# Gallus gallus Prothrombin (F2) [F1NXV6]

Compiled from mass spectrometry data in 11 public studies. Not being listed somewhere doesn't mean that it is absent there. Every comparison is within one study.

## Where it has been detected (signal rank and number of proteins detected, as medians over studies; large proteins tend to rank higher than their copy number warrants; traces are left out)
• blood plasma  rank 50 of 410 (2 studies, 50 to 51)
• egg yolk  rank 20 of 58 (1 study)
• liver  rank 1300 of 5300 (1 study)
• bursa of Fabricius (Gallus gallus with Reticuloendotheliosis virus)  rank 1400 of 5600 (1 study)
• brain  rank 2800 of 6300 (1 study)
• midbrain  rank 3400 of 5800 (1 study)

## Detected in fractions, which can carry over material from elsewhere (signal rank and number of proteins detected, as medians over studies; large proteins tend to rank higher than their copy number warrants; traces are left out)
• egg yolk, extracellular vesicles  rank 17 of 290 (2 studies, 10 to 24)
• DT40 cells, chromatin  rank 1500 of 5700 (1 study)

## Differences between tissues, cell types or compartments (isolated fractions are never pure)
• Gallus gallus embryo cells; migrasomes (collagen) vs cell body: 2.2× higher (n=3)